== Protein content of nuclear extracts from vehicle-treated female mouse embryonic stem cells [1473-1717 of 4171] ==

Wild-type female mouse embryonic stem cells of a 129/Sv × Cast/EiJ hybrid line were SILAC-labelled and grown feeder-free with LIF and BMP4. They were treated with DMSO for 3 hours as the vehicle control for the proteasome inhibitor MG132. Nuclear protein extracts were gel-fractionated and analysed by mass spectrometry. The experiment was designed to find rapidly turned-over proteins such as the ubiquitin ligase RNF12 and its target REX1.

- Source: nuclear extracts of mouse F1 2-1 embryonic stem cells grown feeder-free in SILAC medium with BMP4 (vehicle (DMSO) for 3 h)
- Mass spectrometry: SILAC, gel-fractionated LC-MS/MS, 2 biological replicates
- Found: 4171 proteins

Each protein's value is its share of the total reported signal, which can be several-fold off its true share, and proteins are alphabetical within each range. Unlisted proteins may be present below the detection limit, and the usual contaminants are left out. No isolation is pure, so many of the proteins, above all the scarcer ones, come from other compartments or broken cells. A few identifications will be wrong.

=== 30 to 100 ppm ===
symbol,protein_id,protein
Acaa2,Q8BWT1,"3-ketoacyl-CoA thiolase, mitochondrial"
Acot7,Q91V12,Cytosolic acyl coenzyme A thioester hydrolase
Acy1,Q99JW2,Aminoacylase-1
Adi1,Q99JT9,Acireductone dioxygenase
Anapc7,Q9WVM3,Anaphase-promoting complex subunit 7
Ankrd17,Q99NH0,Ankyrin repeat domain-containing protein 17
Anxa2,P07356,Annexin A2
Anxa7,Q07076,Annexin A7
Ap1g1,P22892,AP-1 complex subunit gamma-1
Ap3d1,O54774,AP-3 complex subunit delta-1
Aqr,Q8CFQ3,RNA helicase aquarius
Arpc1b,Q9WV32,Actin-related protein 2/3 complex subunit 1B
Aspscr1,Q8VBT9,Tether containing UBX domain for GLUT4
Atf7ip,Q7TT18,Activating transcription factor 7-interacting protein 1
Atox1,O08997,Copper transport protein ATOX1
Atp5pb,Q9CQQ7,"ATP synthase peripheral stalk subunit b, mitochondrial"
Atp5pd,Q9DCX2,"ATP synthase peripheral stalk subunit d, mitochondrial"
Atp6v1c1,Q9Z1G3,V-type proton ATPase subunit C 1
Atp6v1d,P57746,V-type proton ATPase subunit D
Atp6v1h,Q8BVE3,V-type proton ATPase subunit H
Bop1,P97452,Ribosome biogenesis protein BOP1
Bptf,E9Q6A7,Bromodomain PHD finger transcription factor
Brd8,Q8R3B7,Bromodomain-containing protein 8
Brms1,Q99N20,Breast cancer metastasis-suppressor 1 homolog
Bub1b,Q9Z1S0,Mitotic checkpoint serine/threonine-protein kinase BUB1 beta
Bud23,Q9CY21,18S rRNA (guanine-N(7))-methyltransferase
Cand2,Q6ZQ73,Cullin-associated NEDD8-dissociated protein 2
Ccdc43,Q9CR29,Coiled-coil domain-containing protein 43
Cd81,P35762,CD81 antigen
Cdk12,Q14AX6,Cyclin-dependent kinase 12
Cdk2ap1,O35207,Cyclin-dependent kinase 2-associated protein 1
Cdk7,Q03147,Cyclin-dependent kinase 7
Cfl2,P45591,Cofilin-2
Chchd2,Q9D1L0,Coiled-coil-helix-coiled-coil-helix domain-containing protein 2
Chd1,P40201,Chromodomain-helicase-DNA-binding protein 1
Chlsn,Q9CXL3,Cholesin
Chordc1,Q9D1P4,Cysteine and histidine-rich domain-containing protein 1
Cnot8,Q9D8X5,CCR4-NOT transcription complex subunit 8
Colgalt1,Q8K297,Procollagen galactosyltransferase 1
Cops6,O88545,COP9 signalosome complex subunit 6
Cpne1,Q8C166,Copine-1
Crip2,Q9DCT8,Cysteine-rich protein 2
Ctc1,Q5SUQ9,CST complex subunit CTC1
Cul3,Q9JLV5,Cullin-3
Cux1,P53564,Homeobox protein cut-like 1
Cyb5r3,Q9DCN2,NADH-cytochrome b5 reductase 3
Dctn2,Q99KJ8,Dynactin subunit 2
Dcun1d5,Q9CXV9,DCN1-like protein 5
Ddx19a,Q61655,ATP-dependent RNA helicase DDX19A
Ddx50,Q99MJ9,ATP-dependent RNA helicase DDX50
Ddx54,Q8K4L0,ATP-dependent RNA helicase DDX54
Ddx56,Q9D0R4,Probable ATP-dependent RNA helicase DDX56
Dennd4c,A6H8H2,DENN domain-containing protein 4C
Denr,Q9CQJ6,Density-regulated protein
Dhtkd1,A2ATU0,2-oxoadipate dehydrogenase complex component E1
Dhx38,Q80X98,Pre-mRNA-splicing factor ATP-dependent RNA helicase PRP16
Diablo,Q9JIQ3,Diablo IAP-binding mitochondrial protein
Dicer1,Q8R418,Endoribonuclease Dicer
Dlst,Q9D2G2,"Dihydrolipoyllysine-residue succinyltransferase component of 2-oxoglutarate dehydrogenase complex, mitochondrial"
Dnaaf5,B9EJR8,Dynein axonemal assembly factor 5
Dnm2,P39054,Dynamin-2
Dnph1,Q80VJ3,5-hydroxymethyl-dUMP N-hydrolase
Dpf2,Q61103,Zinc finger protein ubi-d4
Dr1,Q91WV0,Protein Dr1
Dst,Q91ZU6,Dystonin
Eif2b2,Q99LD9,Translation initiation factor eIF2B subunit beta
Eif2b4,Q61749,Translation initiation factor eIF2B subunit delta
Eif4e2,Q8BMB3,Eukaryotic translation initiation factor 4E type 2
Elp2,Q91WG4,Elongator complex protein 2
Emc8,O70378,ER membrane protein complex subunit 8
Ero1a,Q8R180,ERO1-like protein alpha
Erp44,Q9D1Q6,Endoplasmic reticulum resident protein 44
Ezh2,Q61188,Histone-lysine N-methyltransferase EZH2
Fam98a,Q3TJZ6,Protein FAM98A
Frg1,P97376,Protein FRG1
Gak,Q99KY4,Cyclin-G-associated kinase
Gapvd1,Q6PAR5,GTPase-activating protein and VPS9 domain-containing protein 1
Gcat,O88986,"2-amino-3-ketobutyrate coenzyme A ligase, mitochondrial"
Gemin4,Q6P6L6,Gem (Nuclear organelle) associated protein 4
Gfm1,Q8K0D5,"Elongation factor G, mitochondrial"
Gid8,Q9D7M1,Glucose-induced degradation protein 8 homolog
Glul,P15105,Glutamine synthetase
Gm2a,Q60648,Ganglioside GM2 activator
Gna11,P21278,Guanine nucleotide-binding protein subunit alpha-11
Gnai2,P08752,Guanine nucleotide-binding protein G(i) subunit alpha-2
Gpx4,O70325,Phospholipid hydroperoxide glutathione peroxidase GPX4
Gtpbp1,O08582,GTP-binding protein 1
Hdgfl2,Q3UMU9,Hepatoma-derived growth factor-related protein 2
Herc2,Q4U2R1,E3 ubiquitin-protein ligase HERC2
Hmmr,Q00547,Hyaluronan mediated motility receptor
Hnrnph3,D3YWT1,Heterogeneous nuclear ribonucleoprotein H3
Hnrnpul1,Q8VDM6,Heterogeneous nuclear ribonucleoprotein U-like protein 1
Hpf1,Q8CFE2,Histone PARylation factor 1
Hspbap1,Q8BK58,HSPB1-associated protein 1
Idh3b,Q91VA7,Isocitrate dehydrogenase
Igf2bp2,Q5SF07,Insulin-like growth factor 2 mRNA-binding protein 2
Ino80,Q6ZPV2,Chromatin-remodeling ATPase INO80
Ints4,Q8CIM8,Integrator complex subunit 4
Ints7,Q7TQK1,Integrator complex subunit 7
Kdm2b,Q6P1G2,Lysine-specific demethylase 2B
Kdm3b,Q6ZPY7,Lysine-specific demethylase 3B
Kdm5b,Q80Y84,Lysine-specific demethylase 5B
Kif15,Q6P9L6,Kinesin-like protein KIF15
Kif23,E9Q5G3,Kinesin-like protein KIF23
Klf5,Q9Z0Z7,Krueppel-like factor 5
Kpna6,O35345,Importin subunit alpha-7
Krr1,Q8BGA5,KRR1 small subunit processome component homolog
Lasp1,Q61792,LIM and SH3 domain protein 1
Lefty2/Lefty1,P57785,Left-right determination factor 2
Leo1,Q5XJE5,RNA polymerase-associated protein LEO1
Lsm6,P62313,U6 snRNA-associated Sm-like protein LSm6
Ltn1,Q6A009,E3 ubiquitin-protein ligase listerin
Ly75,Q60767,Lymphocyte antigen 75
Lypla2,Q9WTL7,Acyl-protein thioesterase 2
Mad1l1,Q9WTX8,Mitotic spindle assembly checkpoint protein MAD1
Map1s,Q8C052,Microtubule-associated protein 1S
Me1,P06801,NADP-dependent malic enzyme
Med18,Q9CZ82,Mediator of RNA polymerase II transcription subunit 18
Mettl16,Q9CQG2,RNA N(6)-adenosine-methyltransferase METTL16
Mnat1,P51949,CDK-activating kinase assembly factor MAT1
Mocs3,A2BDX3,Adenylyltransferase and sulfurtransferase MOCS3
Morc3,F7BJB9,MORC family CW-type zinc finger protein 3
Mrps28,Q9CY16,Small ribosomal subunit protein bS1m
Mtch2,Q791V5,Mitochondrial carrier homolog 2
Mydgf,Q9CPT4,Myeloid-derived growth factor
Myl12b/Myl9,Q3THE2,Myosin regulatory light chain 12B
Nae1,Q8VBW6,NEDD8-activating enzyme E1 regulatory subunit
Nans,Q99J77,N-acetylneuraminate-9-phosphate synthase
Napa,Q9DB05,Alpha-soluble NSF attachment protein
Nckap1,P28660,Nck-associated protein 1
Nfyc,P70353,Nuclear transcription factor Y subunit gamma
Npc2,Q9Z0J0,NPC intracellular cholesterol transporter 2
Nsun5,Q8K4F6,28S rRNA (cytosine-C(5))-methyltransferase
Nudt5,Q9JKX6,ADP-sugar pyrophosphatase
Nvl,Q9DBY8,Nuclear valosin-containing protein-like
Nxn,P97346,Nucleoredoxin
Nxt1,Q9QZV9,NTF2-related export protein 1
Oat,P29758,"Ornithine aminotransferase, mitochondrial"
Oxct1,Q9D0K2,"Succinyl-CoA:3-ketoacid coenzyme A transferase 1, mitochondrial"
Pabpc4,Q91YZ8,Polyadenylate-binding protein
Papola,Q61183,Poly(A) polymerase alpha
Pcid2,Q8BFV2,PCI domain-containing protein 2
Pdap1,Q3UHX2,28 kDa heat- and acid-stable phosphoprotein
Pdcd4,Q61823,Programmed cell death protein 4
Pdcd5,P56812,Programmed cell death protein 5
Pds5b,Q4VA53,Sister chromatid cohesion protein PDS5 homolog B
Pfdn1,Q9CWM4,Prefoldin subunit 1
Pfdn6,Q03958,Prefoldin subunit 6
Pgm2,Q7TSV4,Phosphopentomutase
Phb2,O35129,Prohibitin-2
Pi4ka,E9Q3L2,Phosphatidylinositol 4-kinase alpha
Plbd2,Q3TCN2,Putative phospholipase B-like 2
Plcg1,Q62077,"1-phosphatidylinositol 4,5-bisphosphate phosphodiesterase gamma-1"
Pmm1,O35621,Phosphomannomutase 1
Poglut1,Q8BYB9,Protein O-glucosyltransferase 1
Poldip3,Q8BG81,Polymerase delta-interacting protein 3
Pole2,O54956,DNA polymerase epsilon subunit 2
Polr1h,Q791N7,DNA-directed RNA polymerase I subunit RPA12
Ppp2r5c,Q60996,Serine/threonine-protein phosphatase 2A 56 kDa regulatory subunit gamma isoform
Ppp5c,Q60676,Serine/threonine-protein phosphatase 5
Ppp6c,Q9CQR6,Serine/threonine-protein phosphatase 6 catalytic subunit
Prpf3,Q922U1,U4/U6 small nuclear ribonucleoprotein Prp3
Prpf4,Q9DAW6,U4/U6 small nuclear ribonucleoprotein Prp4
Prps2,Q9CS42,Ribose-phosphate pyrophosphokinase 2
Prrc2c,Q3TLH4,Protein PRRC2C
Psrc1,Q9D0P7,Proline/serine-rich coiled-coil protein 1
Ptbp2,Q91Z31,Polypyrimidine tract-binding protein 2
Ptma,P26350,Prothymosin alpha
Pym1,Q8CHP5,Partner of Y14 and mago
Rab10,P61027,Ras-related protein Rab-10
Rac1/Rac2,P63001,Ras-related C3 botulinum toxin substrate 1
Rbbp5,Q8BX09,Retinoblastoma-binding protein 5
Rbbp6,P97868,E3 ubiquitin-protein ligase RBBP6
Rbm26,Q6NZN0,RNA-binding protein 26
Rbm42,Q91V81,RNA-binding protein 42
Rcn1,Q05186,Reticulocalbin-1
Rnaseh2c,Q9CQ18,Ribonuclease H2 subunit C
Rnmt,Q9D0L8,mRNA cap guanine-N(7) methyltransferase
Rpn2,Q9DBG6,Dolichyl-diphosphooligosaccharide--protein glycosyltransferase subunit 2
Rps27l,Q6ZWY3,Small ribosomal subunit protein eS27-like
Rragc/Rragd,Q99K70,Ras-related GTP-binding protein C
Rrp7a,Q9D1C9,Ribosomal RNA-processing protein 7 homolog A
Rrp9,Q91WM3,U3 small nucleolar RNA-interacting protein 2
Sall1,Q9ER74,Sal-like protein 1
Sar1b,Q9CQC9,Small COPII coat GTPase SAR1B
Sec13,Q9D1M0,Protein SEC13 homolog
Selenoh,Q3UQA7,Selenoprotein H
Sephs1,Q8BH69,"Selenide, water dikinase 1"
Sh3bgrl3,Q91VW3,SH3 domain-binding glutamic acid-rich-like protein 3
Slc1a5,P51912,Neutral amino acid transporter B(0)
Slc25a3,Q8VEM8,Solute carrier family 25 member 3
Smad2/Smad3,Q62432,Mothers against decapentaplegic homolog 2
Smyd5,Q3TYX3,Protein-lysine N-trimethyltransferase SMYD5
Snrpc,Q62241,U1 small nuclear ribonucleoprotein C
Sp1,O89090,Transcription factor Sp1
Spag7,Q7TNE3,Sperm-associated antigen 7
Spc24,Q9D083,Kinetochore protein Spc24
Srcap,A0A087WNL7,Snf2-related CREBBP activator protein
Srp19,Q9D7A6,Signal recognition particle 19 kDa protein
Srpra,Q9DBG7,Signal recognition particle receptor subunit alpha
Sucla2,Q9Z2I9,"Succinate--CoA ligase [ADP-forming] subunit beta, mitochondrial"
Sumo1,P63166,Small ubiquitin-related modifier 1
Syne2,Q6ZWQ0,Nesprin-2
Taf2,Q8C176,Transcription initiation factor TFIID subunit 2
Tasor,Q69ZR9,Protein TASOR
Tbc1d13,Q8R3D1,TBC1 domain family member 13
Tbca,P48428,Tubulin-specific chaperone A
Tfam,P40630,"Transcription factor A, mitochondrial"
Tfip11,Q9ERA6,Tuftelin-interacting protein 11
Tfrc,Q62351,Transferrin receptor protein 1
Tgm2,P21981,Protein-glutamine gamma-glutamyltransferase 2
Thoc3,Q8VE80,THO complex subunit 3
Thoc7,Q7TMY4,THO complex subunit 7 homolog
Thumpd1,Q99J36,THUMP domain-containing protein 1
Timm13,P62075,Mitochondrial import inner membrane translocase subunit Tim13
Timm8a1,Q9WVA2,Mitochondrial import inner membrane translocase subunit Tim8 A
Tiprl,Q8BH58,TIP41-like protein
Toe1,Q9D2E2,Target of EGR1 protein 1
Top3b,Q9Z321,DNA topoisomerase 3-beta-1
Tpd52,Q62393,Tumor protein D52
Tra2a,Q6PFR5,Transformer-2 protein homolog alpha
Trmt61a,Q80XC2,tRNA (adenine(58)-N(1))-methyltransferase catalytic subunit TRMT61A
Tuba3a,P05214,Tubulin alpha-3 chain
Twf1,Q91YR1,Twinfilin-1
Uba3,Q8C878,NEDD8-activating enzyme E1 catalytic subunit
Ube2a,Q9Z255,Ubiquitin-conjugating enzyme E2 A
Ube2m,P61082,NEDD8-conjugating enzyme Ubc12
Ube3a,O08759,Ubiquitin-protein ligase E3A
Uhrf1,Q8VDF2,E3 ubiquitin-protein ligase UHRF1
Ung,P97931,Uracil-DNA glycosylase
Usp15,Q8R5H1,Ubiquitin carboxyl-terminal hydrolase 15
Usp24,B1AY13,Ubiquitin carboxyl-terminal hydrolase 24
Usp47,Q8BY87,Ubiquitin carboxyl-terminal hydrolase 47
Utf1,Q6J1H4,Undifferentiated embryonic cell transcription factor 1
Utp14a,Q640M1,U3 small nucleolar RNA-associated protein 14 homolog A
Utp25,Q8BTT6,U3 small nucleolar RNA-associated protein 25 homolog
Vps29,Q9QZ88,Vacuolar protein sorting-associated protein 29
Wapl,Q65Z40,Wings apart-like protein homolog
Wbp11,Q923D5,WW domain-binding protein 11
Wdr12,Q9JJA4,Ribosome biogenesis protein WDR12
Wtap,Q9ER69,Pre-mRNA-splicing regulator WTAP
Zc3h13,E9Q784,Zinc finger CCCH domain-containing protein 13
Zcchc8,Q9CYA6,Zinc finger CCHC domain-containing protein 8
Zmym1,A2A7T8,"Zinc finger, MYM domain containing 1"
Zmym4,A2A791,Zinc finger MYM-type protein 4